## Homo sapiens AIP (AH receptor-interacting protein) (entries 1 to 239 of 958)

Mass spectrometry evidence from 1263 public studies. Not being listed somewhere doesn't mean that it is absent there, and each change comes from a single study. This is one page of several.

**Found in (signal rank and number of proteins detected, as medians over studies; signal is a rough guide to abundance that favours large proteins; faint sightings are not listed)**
SNU-387 cells | #330 of 6300 (2 studies, 270 to 390)
QBI-293 cells | #380 of 7000 (1 study)
CD8+ CAR-T cells | #370 of 6400 (1 study)
OPM-2 cells | #450 of 8100 (1 study)
lymphoma cell lines | #500 of 9100 (1 study)
SNU-475 cells | #180 of 1000 (1 study)
LP-1 cells | #520 of 8100 (1 study)
JJN-3 cells | #530 of 8400 (1 study)
H1792 cells | #340 of 2900 (1 study)
CD4+ T cells | #470 of 5200 (4 studies, 230 to 1500)
HEK293A cells | #430 of 4400 (1 study)
KARPAS-45 cells | #390 of 3400 (1 study)
OV81.2 cells | #630 of 7200 (1 study)
1BR3-hTERT cells | #640 of 7400 (1 study)
MFM223 and MDA-MB-231 cells | #620 of 6900 (1 study)
VL-17A cells | #600 of 6100 (1 study)
A375R cells | #590 of 5600 (1 study)
induced regulatory T cells | #490 of 3500 (1 study)
ME-1 cells | #630 of 5800 (1 study)
MOLT-4 cells | #620 of 5600 (2 studies, 540 to 700)
leukemic stem/progenitor cells | #740 of 7800 (1 study)
CD4+CCR6+ T cells | #590 of 5000 (1 study)
activated CD4+ T cells | #500 of 3400 (1 study)
Hep3B2.1-7 cells | #700 of 6600 (1 study)
OCI cells | #460 of 2900 (1 study)
aortic smooth muscle cells | #630 of 5300 (1 study)
HMy2.C1R cells | #770 of 7700 (1 study)
KG-1a cells | #680 of 6000 (1 study)
memory T cells | #660 of 5500 (1 study)
ALL-SIL cells | #510 of 3300 (1 study)
Flp-In 293 cells | #770 of 7700 (1 study)
thymus | #490 of 3100 (1 study)
NCI-H660 cells | #870 of 9500 (1 study)
Jurkat cells | #680 of 5600 (19 studies, middle half 530 to 890)
Huh7 cells | #740 of 6500 (14 studies, middle half 570 to 2000)
HPB-ALL cells | #520 of 3200 (1 study)
T2 cells | #640 of 4700 (1 study)
SNU-C5 cells (Homo sapiens with Escherichia coli) | #890 of 9100 (1 study)
HEK293 Flp-In cells | #860 of 8400 (1 study)
mammary xenograft tumor (Homo sapiens with Mus musculus) | #840 of 8100 (1 study)
HSB-2 cells | #540 of 3300 (1 study)
CCRF-CEM cells | #570 of 3600 (1 study)
NB4 cells | #670 of 4900 (2 studies, 470 to 870)
H441 cells | #830 of 7600 (3 studies, 330 to 1000)
Flp-In T-REx 293 cells | #880 of 8300 (1 study)
NBL-S cells | #600 of 3900 (1 study)
mobilized peripheral blood CD34+ cells | #880 of 8300 (1 study)
naive T cells | #710 of 5400 (1 study)
SNU-C5 cells | #860 of 8000 (1 study)
KMS-34 cells | #660 of 4700 (1 study)
NCI-H23 cells | #720 of 5400 (2 studies, 440 to 1000)
chronic lymphocytic leukemia cells | #620 of 3800 (3 studies, 550 to 1100)
1321N1 cells | #1000 of 11000 (1 study)
CD4+ CAR-T cells | #720 of 5100 (1 study)
T-ALL cells | #880 of 7500 (1 study)
OECM-1 cells | #840 of 6700 (1 study)
pancreatic cancer cell lines | #610 of 3500 (1 study)
LS1034 cells | #920 of 7900 (1 study)
EA.hy926 cells | #940 of 7900 (2 studies, 890 to 980)
H1299 cells | #900 of 7300 (3 studies, 520 to 1200)
P12-ICHIKAWA cells | #610 of 3300 (1 study)
Purkinje cells | #620 of 3400 (1 study)
MOLT-16 cells | #630 of 3400 (1 study)
T cells | #630 of 3300 (6 studies, 250 to 920)
U-87 MG cells | #930 of 7400 (3 studies, 840 to 1000)
HMC3 cells | #980 of 8100 (2 studies, 790 to 1200)
DU145 cells | #860 of 6200 (2 studies, 720 to 1000)
regulatory T cells | #610 of 3100 (1 study)
NALM-6 cells | #1000 of 8100 (1 study)
JeKo-1 cells | #820 of 5500 (1 study)
choroid plexus organoids | #880 of 6300 (1 study)
lymphoblastoid cells | #670 of 3600 (2 studies, 610 to 720)
OCI-AML2 cells | #810 of 5200 (2 studies, 600 to 1000)
SUP-T1 cells | #580 of 2700 (2 studies, 560 to 600)
LPS141 cells | #910 of 6600 (1 study)
NCI-H1975 cells | #830 of 5500 (2 studies, 620 to 1000)
A375 cells | #850 of 5800 (15 studies, middle half 770 to 1000)
VCaP cells | #890 of 6300 (2 studies, 640 to 1100)
SK-MEL-2 cells | #910 of 6600 (1 study)
trigeminal ganglion | #540 of 2300 (1 study)
iPSC-derived dopaminergic neurons | #1100 of 8800 (1 study)
AC16 cells | #920 of 6500 (2 studies, 550 to 1300)
RC-K8 cells | #1000 of 7800 (1 study)
SD-1 cells | #860 of 5700 (1 study)
HEK293T cells (Homo sapiens with Human immunodeficiency virus 1) | #320 of 800 (1 study)
EOL-1 cells | #880 of 5900 (1 study)
conventional CD4+ T cells | #630 of 3000 (1 study)
umbilical cord blood | #540 of 2200 (1 study)
PEER cells | #670 of 3400 (1 study)
mature monocyte-derived dendritic cells | #720 of 3800 (1 study)
tonsil | #820 of 5000 (1 study)
MD55A3 cells | #1000 of 7700 (1 study)
monocyte-derived mature dendritic cells | #730 of 3900 (1 study)
metastatic tumor | #540 of 2100 (1 study)
RPMI-8226 cells | #820 of 4900 (3 studies, 660 to 1200)
EBC-1 cells | #840 of 5000 (2 studies, 750 to 940)
fibroblasts (Homo sapiens with human cytomegalovirus) | #970 of 6600 (1 study)
A549 cells (Homo sapiens with Simian adenovirus Y25 with Severe acute respiratory syndrome coronavirus 2) | #960 of 6400 (1 study)
BEAS-2B cells | #860 of 5100 (2 studies, 790 to 930)
Ramos cells | #810 of 4500 (5 studies, 560 to 1200)
Panc-1 cells | #920 of 5600 (8 studies, middle half 890 to 1000)
EGI-1 cells | #940 of 5800 (1 study)
MV4-11 cells | #980 of 6300 (6 studies, 850 to 1100)
HCA2 fibroblasts | #550 of 2000 (1 study)
AML cells | #950 of 5800 (4 studies, 790 to 1800)
cardiac organoids | #900 of 5200 (2 studies, 340 to 1500)
143B cells | #840 of 4500 (1 study)
NLF cells | #750 of 3600 (1 study)
LOUCY cells | #750 of 3600 (1 study)
peripheral blood leukocytes | #800 of 4100 (1 study)
adrenal gland | #990 of 6300 (3 studies, 840 to 1600)
SK-N-SH cells (Homo sapiens with Severe acute respiratory syndrome coronavirus 2) | #850 of 4600 (1 study)
mature monocyte-derived dendritic cells (Homo sapiens with human herpesvirus 1) | #770 of 3800 (1 study)
786-O cells | #590 of 2200 (1 study)
OMM2.5 cells | #730 of 3400 (1 study)
RS4;11 cells | #970 of 5800 (1 study)
CD34+ hematopoietic stem/progenitor cells | #1100 of 7000 (1 study)
germinal vesicle oocytes | #1000 of 6000 (1 study)
monocyte-derived mature dendritic cells (Homo sapiens with Human alphaherpesvirus 1) | #810 of 3900 (1 study)
monocyte-derived mature dendritic cells (Homo sapiens with Human alphaherpesvirus 2) | #800 of 3900 (1 study)
SET-2 cells | #1000 of 5900 (1 study)
synovial membrane | #1100 of 7000 (1 study)
hTERT RPE-1 cells | #1100 of 7100 (3 studies, 960 to 1900)
HEL92.1.7 cells | #1000 of 5800 (1 study)
AC16 cells (Homo sapiens with Severe acute respiratory syndrome coronavirus 2) | #870 of 4400 (1 study)
CD8+ T cells | #640 of 2400 (4 studies, 330 to 780)
SCaBER cells | #970 of 5400 (1 study)
TT cells | #1200 of 8100 (1 study)
Huh-7 Lunet cells | #690 of 2700 (1 study)
CD3+ T cells | #750 of 3100 (1 study)
SW1710 cells | #680 of 2500 (1 study)
SW480 cells | #1100 of 6700 (8 studies, middle half 910 to 1600)
MelJuSo cells | #960 of 5000 (2 studies, 870 to 1000)
MM6 cells | #1000 of 5900 (1 study)
Ewing sarcoma cells | #1200 of 7300 (1 study)
Mono-Mac-6 cells | #1000 of 6000 (1 study)
low-grade serous ovarian carcinoma cell lines | #1000 of 5500 (1 study)
MEG-01 cells | #1200 of 7300 (2 studies, 1100 to 1200)
LS180 cells | #1400 of 11000 (1 study)
NB1 cells | #1300 of 8300 (2 studies, 900 to 1600)
MOLM-13 cells | #960 of 4800 (4 studies, 920 to 1100)
cholangiocytes | #1200 of 7500 (1 study)
MDA-MB-468 cells | #1000 of 5600 (5 studies, 780 to 1200)
ML-2 cells | #1100 of 5800 (1 study)
SW620 cells | #1100 of 6500 (5 studies, 960 to 1700)
peripheral blood mononuclear cells | #1100 of 5900 (5 studies, 770 to 1300)
KBM-7 cells | #1200 of 7500 (1 study)
H292 cells | #570 of 1700 (1 study)
HUVEC-CS cells | #1100 of 5900 (1 study)
epithelial cells | #740 of 2900 (1 study)
Huh7 cells (Homo sapiens with Zika virus) | #600 of 1800 (1 study)
HEK293T cells (Homo sapiens with Human immunodeficiency virus 2) | #400 of 820 (1 study)
SK-MEL-147 cells | #1300 of 8000 (1 study)
2-cell embryo | #1100 of 6100 (1 study)
SIG-M5 cells | #1100 of 5800 (1 study)
pancreatic cancer cells | #1200 of 7000 (2 studies, 500 to 1900)
OCI-AML3 cells | #930 of 4300 (3 studies, 620 to 1100)
DKFZ-BT40 cells | #1100 of 5600 (1 study)
MCF7 and T47D cells | #1200 of 7400 (1 study)
RD cells (Homo sapiens with Enterovirus A71) | #730 of 2600 (1 study)
PSN1 cells | #1400 of 8900 (1 study)
SK-MEL-28 cells | #1500 of 11000 (1 study)
NCI-H929 cells | #1300 of 8500 (1 study)
NCI-H2030 cells | #1100 of 5600 (2 studies, 720 to 1400)
liver metastasis | #1200 of 7000 (1 study)
LN-229 cells | #640 of 2000 (2 studies, 620 to 660)
endothelial colony forming cells | #1300 of 8300 (1 study)
KM12SM cells | #1200 of 6700 (1 study)
PC-3 cells | #1100 of 5800 (10 studies, middle half 680 to 1500)
MDA-MB-231-LM2 cells | #1100 of 5600 (1 study)
melanoma tumor | #760 of 2700 (1 study)
LM3 cells | #1100 of 5300 (1 study)
OCI-AML5 cells | #1100 of 5900 (1 study)
urothelial tumor cells | #890 of 3700 (1 study)
H1975 cells | #810 of 3000 (1 study)
PL-21 cells | #1100 of 5700 (1 study)
UM-UC-3 cells | #950 of 4100 (2 studies, 520 to 1400)
C1R cells | #700 of 2200 (1 study)
prostate cancer organoids | #1200 of 7100 (1 study)
double-positive cells | #1100 of 5800 (1 study)
femoral artery | #900 of 3600 (1 study)
Kasumi-1 cells | #1000 of 4500 (3 studies, 250 to 1000)
SeAx cells | #880 of 3500 (1 study)
SK-N-BE(2) cells (Homo sapiens with Human alphaherpesvirus 3) | #1100 of 5600 (1 study)
KM12C cells | #1200 of 6800 (1 study)
articular chondrocytes | #1300 of 7200 (1 study)
mature monocyte-derived dendritic cells (Homo sapiens with human herpesvirus 2) | #940 of 3800 (1 study)
skin tumor | #1200 of 6500 (1 study)
SK-N-BE(2) cells | #1200 of 6600 (2 studies, 1100 to 1400)
SEM cells | #1400 of 8100 (1 study)
THP-1 cells (Homo sapiens with Mycobacterium marinum) | #850 of 3100 (1 study)
Burkitt lymphoma tumor | #1100 of 4900 (1 study)
SQ20B cells | #880 of 3200 (1 study)
SW1463 cells | #1400 of 8600 (1 study)
spleen | #880 of 3200 (1 study)
Huh7 cells (Homo sapiens with MERS coronavirus) | #1300 of 6900 (1 study)
urothelial tumoroids | #960 of 3800 (1 study)
BJ-5ta cells | #1200 of 6400 (1 study)
neurons | #1200 of 5800 (1 study)
HEL cells | #1200 of 5500 (1 study)
SKM-1 cells | #1200 of 6000 (1 study)
AsPC-1 cells | #1000 of 4000 (3 studies, 910 to 1500)
CaOV3 cells | #1100 of 5000 (1 study)
dermal fibroblasts | #1200 of 5700 (9 studies, middle half 850 to 1700)
MM.1S cells | #1200 of 5600 (8 studies, middle half 800 to 1400)
THP-1 cells | #1100 of 4400 (19 studies, middle half 920 to 1300)
BT-474 cells | #1200 of 5800 (4 studies, 970 to 1500)
iPSC-derived astrocytes (Homo sapiens with JC polyomavirus) | #1400 of 7600 (1 study)
OVCAR-8 cells | #1200 of 6000 (3 studies, 980 to 1900)
HEK293T cells | #1200 of 5200 (47 studies, middle half 850 to 1500)
U937 cells | #1200 of 5400 (6 studies, 900 to 1400)
neural stem cells | #1500 of 8400 (2 studies, 1400 to 1500)
pancreatic neuroendocrine neoplasm | #1300 of 7000 (1 study)
HT-29 cells | #1400 of 7100 (6 studies, 840 to 2100)
Calu-3 cells (Homo sapiens with Severe acute respiratory syndrome coronavirus 2) | #1400 of 7400 (4 studies, 960 to 2100)
SK-N-BE(2)-C cells | #1100 of 4700 (1 study)
THP-1 macrophages (Homo sapiens with Vaccinia virus) | #1400 of 7200 (1 study)
HEK293 cells | #1200 of 5500 (52 studies, middle half 910 to 1400)
cartilage chondrocytes | #910 of 3100 (1 study)
COR-L24 cells | #1500 of 8500 (1 study)
MCF-7 cells | #1100 of 4600 (31 studies, middle half 860 to 1500)
SW48 cells | #950 of 3400 (1 study)
SK-MEL-239 cells | #1100 of 4700 (1 study)
UT-7 cells | #1300 of 5900 (1 study)
skin-derived mast cells | #1100 of 4100 (1 study)
MDA-MB-231 cells | #1100 of 4300 (38 studies, middle half 950 to 1300)
Huh7 cells (Homo sapiens with Poliovirus) | #700 of 1800 (1 study)
bone marrow | #1000 of 3800 (2 studies, 980 to 1100)
skull bone marrow | #1100 of 4300 (1 study)
KG-1 cells | #1300 of 6000 (1 study)
HMEC-1 cells | #970 of 3300 (1 study)
melanoma | #1400 of 7300 (3 studies, 1000 to 1900)
SH-SY5Y cells | #1400 of 7100 (15 studies, middle half 1200 to 1800)
PLB-985 cells | #1300 of 5900 (1 study)
gastric tumor tissue immune cells | #680 of 1600 (1 study)
SNU-423 cells | #1400 of 6600 (1 study)
OVSAHO cells | #1200 of 5000 (1 study)
T-REx-293 cells | #1400 of 7100 (2 studies, 1300 to 1500)
SK-OV-3 cells | #1100 of 4400 (4 studies, 1100 to 1400)